## Cell-surface proteins of human fibroblasts 18 hours after vaccinia virus infection compared with mock infection (1 to 252 of 505)

Human telomerase-immortalised foreskin fibroblasts (HFFF-TERTs) were infected with vaccinia virus strain WR at a multiplicity of five, or mock-infected, for 18 hours. Surface sialylated glycoproteins were then biotinylated, captured on streptavidin and quantified by tandem mass tag mass spectrometry. By this time vaccinia has shut off much of host protein synthesis and is making its late virion proteins, and it encodes many proteins that blunt immune recognition.

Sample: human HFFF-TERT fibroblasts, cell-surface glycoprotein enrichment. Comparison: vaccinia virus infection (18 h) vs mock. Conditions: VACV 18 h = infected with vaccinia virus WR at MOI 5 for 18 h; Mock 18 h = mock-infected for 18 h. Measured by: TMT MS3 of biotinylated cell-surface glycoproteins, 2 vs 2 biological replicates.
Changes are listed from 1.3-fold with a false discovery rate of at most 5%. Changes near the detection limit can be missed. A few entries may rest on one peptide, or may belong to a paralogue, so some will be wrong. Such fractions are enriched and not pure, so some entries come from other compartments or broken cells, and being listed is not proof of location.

Of 1814 proteins tested, 237 were higher and 268 lower in “VACV 18 h” than in “Mock 18 h”.

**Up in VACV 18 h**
Protein OPG185 (OPG185) from Vaccinia virus: 42×, 2/2 agree; Virion membrane protein OPG144 precursor (OPG144) from Vaccinia virus: 37×, 2/2 agree; 25 kDa core protein OPG138 (OPG138) from Vaccinia virus: 37×, 2/2 agree; Protein OPG166 (OPG166) from Vaccinia virus: 37×, 2/2 agree; DNA polymerase processivity factor component OPG148 (OPG148) from Vaccinia virus: 35×, 2/2 agree; Protein OPG161 (OPG161) from Vaccinia virus: 31×, 2/2 agree; Protein OPG170 (OPG170) from Vaccinia virus: 30×, 2/2 agree; Complement control protein C3 (VACWR025) from Vaccinia virus: 29×, 2/2 agree; Superinfection exclusion protein (OPG040) from Vaccinia virus: 28×, 2/2 agree; Protein OPG049 (OPG049) from Vaccinia virus: 26×, 2/2 agree; 3 beta-hydroxysteroid dehydrogenase/Delta 5-->4-isomerase (OPG174) from Vaccinia virus: 25×, 2/2 agree; Protein OPG162 (OPG162) from Vaccinia virus: 25×, 2/2 agree; Virion membrane protein OPG139 (OPG139) from Vaccinia virus: 23×, 2/2 agree; Protein OPG190 (OPG190) from Vaccinia virus: 20×, 2/2 agree; Protein A40 (VACWR165) from Vaccinia virus: 20×, 2/2 agree; Protein OPG164 (OPG164) from Vaccinia virus: 17×, 2/2 agree; Glutaredoxin-1 (OPG075) from Vaccinia virus: 17×, 2/2 agree; Serine proteinase inhibitor 2 (OPG199) from Vaccinia virus: 16×, 2/2 agree; Envelope phospholipase OPG057 (OPG057) from Vaccinia virus: 16×, 2/2 agree; Protein A43 (OPG172) from Vaccinia virus: 16×, 2/2 agree; Protein C8 (VACWR020) from Vaccinia virus: 15×, 2/2 agree; Telomere-binding protein OPG077 (OPG077) from Vaccinia virus: 15×, 2/2 agree; Scaffold protein OPG125 (OPG125) from Vaccinia virus: 14×, 2/2 agree; Entry-fusion complex associated protein OPG095 (OPG099) from Vaccinia virus: 13×, 2/2 agree; Protein OPG051 (OPG051) from Vaccinia virus: 12×, 2/2 agree; Virion morphogenesis protein OPG132 (OPG132) from Vaccinia virus: 11×, 2/2 agree; Protein GPR107 (GPR107) from Homo sapiens: 9.6×, 2/2 agree; Transmembrane protein 87A (TMEM87A) from Homo sapiens: 9.2×, 2/2 agree; A-type inclusion protein A25 (VACWR148) from Vaccinia virus: 9.1×, 2/2 agree; Protein OPG146 (OPG146) from Vaccinia virus: 8.8×, 2/2 agree.
Transmembrane protein 87B (TMEM87B) from Homo sapiens: 8.7×, 2/2 agree; Tetraspanin-31 (TSPAN31) from Homo sapiens: 7.8×, 2/2 agree; Syndecan-2 (SDC2) from Homo sapiens: 7.7×, 2/2 agree; Pro-Viral epidermal growth factor (OPG019) from Vaccinia virus: 7.7×, 2/2 agree; Protein OPG154 (OPG154) from Vaccinia virus: 7.6×, 2/2 agree; Protein OPG035 (OPG035) from Vaccinia virus: 7.3×, 2/2 agree; Cell surface-binding protein OPG105 (OPG105) from Vaccinia virus: 7.2×, 2/2 agree; Soluble interferon gamma receptor OPG193 (OPG193) from Vaccinia virus: 7.1×, 2/2 agree; Soluble interferon alpha/beta receptor OPG204 (OPG204) from Vaccinia virus: 7×, 2/2 agree; UDP-sugar transporter protein SLC35A5 (SLC35A5) from Homo sapiens: 6.8×, 2/2 agree; Trans-Golgi network integral membrane protein 2 (TGOLN2) from Homo sapiens: 6.5×, 2/2 agree; Protein GPR108 (GPR108) from Homo sapiens: 6.5×, 2/2 agree; Interleukin-1-binding protein (OPG201) from Vaccinia virus: 6.3×, 2/2 agree; Battenin (CLN3) from Homo sapiens: 5.7×, 2/2 agree; Protein OPG074 (OPG074) from Vaccinia virus: 5.7×, 2/2 agree; Late transcription elongation factor OPG110 (OPG110) from Vaccinia virus: 5.2×, 2/2 agree; Protein OPG079 (OPG079) from Vaccinia virus: 5×, 2/2 agree; Autotaxin (ENPP2) from Homo sapiens: 5×, 2/2 agree; Phosphoprotein OPG062 (OPG062) from Vaccinia virus: 4.9×, 2/2 agree; Transmembrane protein 181 (TMEM181) from Homo sapiens: 4.8×, 2/2 agree; Golgi-resident adenosine 3',5'-bisphosphate 3'-phosphatase (BPNT2) from Homo sapiens: 4.8×, 2/2 agree; Golgi apparatus protein 1 (GLG1) from Homo sapiens: 4.6×, 2/2 agree; Transmembrane protein 179B (TMEM179B) from Homo sapiens: 4.5×, 2/2 agree; Keratinocyte-associated transmembrane protein 2 (KCT2) from Homo sapiens: 4.1×, 2/2 agree; Sortilin (SORT1) from Homo sapiens: 3.9×, 2/2 agree; Keratin, type II cytoskeletal 8 (KRT8) from Homo sapiens: 3.7×, 2/2 agree; Solute carrier family 12 member 9 (SLC12A9) from Homo sapiens: 3.7×, 2/2 agree; Protein FAM234B (FAM234B) from Homo sapiens: 3.6×, 2/2 agree; Sulfhydryl oxidase 2 (QSOX2) from Homo sapiens: 3.6×, 2/2 agree; Cation-independent mannose-6-phosphate receptor (IGF2R) from Homo sapiens: 3.6×, 2/2 agree.
Lysosomal cobalamin transport escort protein LMBD1 (LMBRD1) from Homo sapiens: 3.6×, 2/2 agree; Rab-like protein 6 (RABL6) from Homo sapiens: 3.5×, 2/2 agree; Rho guanine nucleotide exchange factor 18 (ARHGEF18) from Homo sapiens: 3.5×, 2/2 agree; Thioredoxin-related transmembrane protein 4 (TMX4) from Homo sapiens: 3.4×, 2/2 agree; LRP chaperone MESD (MESD) from Homo sapiens: 3.4×, 2/2 agree; Golgi integral membrane protein 4 (GOLIM4) from Homo sapiens: 3.3×, 2/2 agree; N-acetylglucosamine-1-phosphodiester alpha-N-acetylglucosaminidase (NAGPA) from Homo sapiens: 3.2×, 2/2 agree; Apolipoprotein E (APOE) from Homo sapiens: 3.2×, 2/2 agree; Calumenin (CALU) from Homo sapiens: 3.2×, 2/2 agree; Low-density lipoprotein receptor-related protein 12 (LRP12) from Homo sapiens: 3.1×, 2/2 agree; Leucyl-cystinyl aminopeptidase (LNPEP) from Homo sapiens: 3.1×, 2/2 agree; Transmembrane 9 superfamily member 2 (TM9SF2) from Homo sapiens: 3.1×, 2/2 agree; Alpha-1,3-mannosyl-glycoprotein 2-beta-N-acetylglucosaminyltransferase (MGAT1) from Homo sapiens: 3.1×, 2/2 agree; Lysosome-associated membrane glycoprotein 1 (LAMP1) from Homo sapiens: 3.1×, 2/2 agree; Calreticulin (CALR) from Homo sapiens: 3.1×, 2/2 agree; Dyslexia-associated protein KIAA0319-like protein (KIAA0319L) from Homo sapiens: 3×, 2/2 agree; Lysosome-associated membrane glycoprotein 2 (LAMP2) from Homo sapiens: 3×, 2/2 agree; Glucosidase 2 subunit beta (PRKCSH) from Homo sapiens: 2.9×, 2/2 agree; LysM and putative peptidoglycan-binding domain-containing protein 3 (LYSMD3) from Homo sapiens: 2.9×, 2/2 agree; Myosin-14 (MYH14) from Homo sapiens: 2.9×, 2/2 agree; Macrosialin (CD68) from Homo sapiens: 2.9×, 2/2 agree; Low-density lipoprotein receptor-related protein 10 (LRP10) from Homo sapiens: 2.9×, 2/2 agree; Transmembrane emp24 domain-containing protein 1 (TMED1) from Homo sapiens: 2.8×, 2/2 agree; Transmembrane protein 184B (TMEM184B) from Homo sapiens: 2.8×, 2/2 agree; UDP-glucose:glycoprotein glucosyltransferase 1 (UGGT1) from Homo sapiens: 2.8×, 2/2 agree; Transmembrane protein 9B (TMEM9B) from Homo sapiens: 2.8×, 2/2 agree; Prolyl 4-hydroxylase subunit alpha-1 (P4HA1) from Homo sapiens: 2.8×, 2/2 agree; Olfactomedin-like protein 3 (OLFML3) from Homo sapiens: 2.8×, 2/2 agree; Carbohydrate sulfotransferase 3 (CHST3) from Homo sapiens: 2.7×, 2/2 agree; N-acetylglucosamine-6-sulfatase (GNS) from Homo sapiens: 2.7×, 2/2 agree.
Procollagen-lysine,2-oxoglutarate 5-dioxygenase 1 (PLOD1) from Homo sapiens: 2.7×, 2/2 agree; Endoplasmic reticulum resident protein 44 (ERP44) from Homo sapiens: 2.7×, 2/2 agree; Major core protein OPG136 precursor (OPG136) from Vaccinia virus: 2.7×, 2/2 agree; EF-hand calcium-binding domain-containing protein 14 (EFCAB14) from Homo sapiens: 2.7×, 2/2 agree; Desmin (DES) from Homo sapiens: 2.6×, 2/2 agree; ERO1-like protein alpha (ERO1A) from Homo sapiens: 2.6×, 2/2 agree; Thioredoxin domain-containing protein 5 (TXNDC5) from Homo sapiens: 2.6×, 2/2 agree; Proepiregulin (EREG) from Homo sapiens: 2.6×, 2/2 agree; Peripherin (PRPH) from Homo sapiens: 2.5×, 2/2 agree; Protein canopy homolog 3 (CNPY3) from Homo sapiens: 2.5×, 2/2 agree; H(+)/Cl(-) exchange transporter 3 (CLCN3) from Homo sapiens: 2.5×, 2/2 agree; Vimentin (VIM) from Homo sapiens: 2.5×, 2/2 agree; SPRY domain-containing protein 7 (SPRYD7) from Homo sapiens: 2.5×, 2/2 agree; Myosin-10 (MYH10) from Homo sapiens: 2.5×, 2/2 agree; H(+)/Cl(-) exchange transporter 5 (CLCN5) from Homo sapiens: 2.5×, 2/2 agree; Metalloproteinase inhibitor 3 (TIMP3) from Homo sapiens: 2.4×, 2/2 agree; Inactive N-acetylated-alpha-linked acidic dipeptidase-like protein 2 (NAALADL2) from Homo sapiens: 2.4×, 2/2 agree; Endoplasmic reticulum aminopeptidase 1 (ERAP1) from Homo sapiens: 2.4×, 2/2 agree; Tumor necrosis factor receptor superfamily member 12A (TNFRSF12A) from Homo sapiens: 2.3×, 2/2 agree; Peptidyl-prolyl cis-trans isomerase FKBP9 (FKBP9) from Homo sapiens: 2.3×, 2/2 agree; Beta-1,4-glucuronyltransferase 1 (B4GAT1) from Homo sapiens: 2.3×, 2/2 agree; Protein FAM3C (FAM3C) from Homo sapiens: 2.3×, 2/2 agree; Low-density lipoprotein receptor-related protein 1B (LRP1B) from Homo sapiens: 2.3×, 2/2 agree; Beta-1,4-galactosyltransferase 4 (B4GALT4) from Homo sapiens: 2.3×, 2/2 agree; Myosin-9 (MYH9) from Homo sapiens: 2.3×, 2/2 agree; Dolichyl-diphosphooligosaccharide--protein glycosyltransferase subunit 1 (RPN1) from Homo sapiens: 2.3×, 2/2 agree; TIR domain-containing adapter molecule 2 (TICAM2) from Homo sapiens: 2.3×, 2/2 agree; Sodium/hydrogen exchanger 7 (SLC9A7) from Homo sapiens: 2.2×, 2/2 agree; Glycosylated lysosomal membrane protein (GLMP) from Homo sapiens: 2.2×, 2/2 agree; Serine/arginine repetitive matrix protein 1 (SRRM1) from Homo sapiens: 2.2×, 2/2 agree.
Protein disulfide-isomerase (P4HB) from Homo sapiens: 2.2×, 2/2 agree; Lysosome membrane protein 2 (SCARB2) from Homo sapiens: 2.2×, 2/2 agree; Reticulocalbin-1 (RCN1) from Homo sapiens: 2.2×, 2/2 agree; Insulin-like growth factor-binding protein 3 receptor (TMEM219) from Homo sapiens: 2.2×, 2/2 agree; Proton-transporting V-type ATPase complex assembly regulator TMEM9 (TMEM9) from Homo sapiens: 2.2×, 2/2 agree; Hereditary hemochromatosis protein (HFE) from Homo sapiens: 2.2×, 2/2 agree.

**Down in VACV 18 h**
NECTIN1: 5.8×, 2/2 agree; IFNAR2: 5.6×, 2/2 agree; EPHB3: 5.2×, 2/2 agree; AXL: 5.1×, 2/2 agree; EPHB2: 5.1×, 2/2 agree; TNFRSF11B: 4.6×, 2/2 agree; KIT: 4.3×, 2/2 agree; PIK3IP1: 4.3×, 2/2 agree; CXCL16: 4.2×, 2/2 agree; PCDHGC5: 4×, 2/2 agree; FGFR1: 4×, 2/2 agree; EPHB4: 3.8×, 2/2 agree; SERPINE2: 3.5×, 2/2 agree.
FBLN5: 3.4×, 2/2 agree; EPHA2: 3.4×, 2/2 agree; FLT1: 3.3×, 2/2 agree; PCDHGA10: 3.3×, 2/2 agree; PCDHGA4: 3.2×, 2/2 agree; SNTB1: 3.2×, 2/2 agree; CRIM1: 3.2×, 2/2 agree; ERBB4: 3×, 2/2 agree; PCDHGA6: 3×, 2/2 agree; PCDHB11: 2.9×, 2/2 agree; EGFR: 2.9×, 2/2 agree; THBS1: 2.8×, 2/2 agree; PCDHGB5: 2.8×, 2/2 agree.
EPHA4: 2.8×, 2/2 agree; CSF1: 2.8×, 2/2 agree; CLSTN1: 2.7×, 2/2 agree; SCD: 2.7×, 2/2 agree; PCDHGB4: 2.7×, 2/2 agree; RGMB: 2.7×, 2/2 agree; PCDHGC3: 2.6×, 2/2 agree; SH3BP4: 2.6×, 2/2 agree; NHERF1: 2.6×, 2/2 agree; MXRA8: 2.6×, 2/2 agree; SEMA7A: 2.6×, 2/2 agree; ADAM17: 2.5×, 2/2 agree; THBS2: 2.5×, 2/2 agree.
RAP1A: 2.5×, 2/2 agree; CD248: 2.5×, 2/2 agree; SLC39A10: 2.5×, 2/2 agree; APP: 2.5×, 2/2 agree; TGFBR2: 2.5×, 2/2 agree; PLP2: 2.5×, 2/2 agree; ZC3HAV1: 2.5×, 2/2 agree; PTPRS: 2.5×, 2/2 agree; RAB34: 2.4×, 2/2 agree; EFNB2: 2.4×, 2/2 agree; PCDHGB1: 2.4×, 2/2 agree; SFRP1: 2.4×, 2/2 agree; JAK1: 2.4×, 2/2 agree.
PCDHB8: 2.4×, 2/2 agree; VASN: 2.4×, 2/2 agree; GPNMB: 2.4×, 2/2 agree; TYRO3: 2.4×, 2/2 agree; NID2: 2.4×, 2/2 agree; TSPAN5: 2.4×, 2/2 agree; RHOJ: 2.3×, 2/2 agree; TXNIP: 2.3×, 2/2 agree; RAC1: 2.3×, 2/2 agree; RAC2: 2.3×, 2/2 agree; NLGN2: 2.3×, 2/2 agree; EFNB1: 2.3×, 2/2 agree; ZFYVE26: 2.3×, 2/2 agree.
IL6ST: 2.3×, 2/2 agree; RAB23: 2.2×, 2/2 agree; ERBB2: 2.2×, 2/2 agree; CD82: 2.2×, 2/2 agree; SLC39A6: 2.2×, 2/2 agree; CD14: 2.2×, 2/2 agree; IL10RB: 2.2×, 2/2 agree; PDGFRA: 2.2×, 2/2 agree; TMEM132A: 2.1×, 2/2 agree; MGRN1: 2.1×, 2/2 agree; FBLN1: 2.1×, 2/2 agree; PTPRK: 2.1×, 2/2 agree; CDH6: 2.1×, 2/2 agree.
PPIA: 2.1×, 2/2 agree; RASA2: 2.1×, 2/2 agree; GORASP2: 2.1×, 2/2 agree; RAB35: 2.1×, 2/2 agree; CCNYL1: 2.1×, 2/2 agree; BOC: 2.1×, 2/2 agree; BDKRB2: 2.1×, 2/2 agree; PTN: 2×, 2/2 agree; MMP15: 2×, 2/2 agree; NHERF2: 2×, 2/2 agree; MMP14: 2×, 2/2 agree; BMPR1A: 2×, 2/2 agree; TMEM119: 2×, 2/2 agree.
IGSF8: 2×, 2/2 agree; SLC16A1: 2×, 2/2 agree; FN1: 2×, 2/2 agree; SLC29A2: 2×, 2/2 agree; TIMP1: 2×, 2/2 agree; LTBR: 2×, 2/2 agree; SUSD5: 1.9×, 2/2 agree; TAOK3: 1.9×, 2/2 agree; S1PR3: 1.9×, 2/2 agree; NLGN1: 1.9×, 2/2 agree; SEMA5A: 1.9×, 2/2 agree; EPHA5: 1.9×, 2/2 agree; FLRT3: 1.9×, 2/2 agree.
SLC6A8: 1.9×, 2/2 agree; CDH4: 1.9×, 2/2 agree; LRRC15: 1.9×, 2/2 agree; FST: 1.9×, 2/2 agree; CD320: 1.9×, 2/2 agree; NLGN3: 1.9×, 2/2 agree; NRG1: 1.9×, 2/2 agree; GNAI2: 1.9×, 2/2 agree; SHISA4: 1.9×, 2/2 agree; EFNB3: 1.9×, 2/2 agree; JAG2: 1.9×, 2/2 agree; CMKLR2: 1.9×, 2/2 agree; RRAS2: 1.9×, 2/2 agree.
ROBO2: 1.9×, 2/2 agree; TSPAN9: 1.9×, 2/2 agree; PLCB3: 1.9×, 2/2 agree; RAP1B: 1.9×, 2/2 agree; IFNAR1: 1.9×, 2/2 agree; FAM171B: 1.9×, 2/2 agree; PTPRF: 1.9×, 2/2 agree; ADCY9: 1.9×, 2/2 agree; TAOK2: 1.9×, 2/2 agree.

The largest increases are vaccinia proteins, which are not detected in mock cells, so their fold values mainly reflect background in the control. Host proteins that fall include the interferon receptor subunit IFNAR2, nectin-1, several ephrin receptors (EPHB2, EPHB3, EPHB4, EPHA2) and clustered gamma-protocadherins, along with growth factor receptors such as EGFR, FGFR1 and KIT. Several host proteins that rise, such as GPR107, TMEM87A and sortilin, normally reside in the Golgi or endosomes, which may reflect altered membrane traffic in infected cells.